**pabA (Para-aminobenzoate synthase, glutamine amidotransferase, component II) in Staphylococcus aureus**

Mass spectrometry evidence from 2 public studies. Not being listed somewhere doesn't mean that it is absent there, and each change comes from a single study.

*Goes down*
* Staphylococcus aureus USA300 Lac (JE2) cells; 6 µM L15 (5 h) vs DMSO: 2x (n=4)
* cells of Staphylococcus aureus USA300 LAC grown in TSB; 6 h vs 3 h of growth: 1.7x (n=4)
* cells of Staphylococcus aureus USA300 LAC grown in TSB; 16 h vs 3 h of growth: 2x (n=4)